EIF3C (Eukaryotic translation initiation factor 3 subunit C), Oryctolagus cuniculus

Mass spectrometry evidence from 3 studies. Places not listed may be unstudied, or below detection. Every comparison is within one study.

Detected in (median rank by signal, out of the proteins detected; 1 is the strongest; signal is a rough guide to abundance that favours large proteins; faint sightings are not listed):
• heart left ventricle	#600 of 4300 (1 study)
• liver (Oryctolagus cuniculus with Rabbit haemorrhagic disease virus)	#740 of 1200 (1 study)

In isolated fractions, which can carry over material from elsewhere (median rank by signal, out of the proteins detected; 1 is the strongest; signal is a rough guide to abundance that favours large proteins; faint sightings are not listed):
• brain, extracellular vesicles	#390 of 1600 (1 study)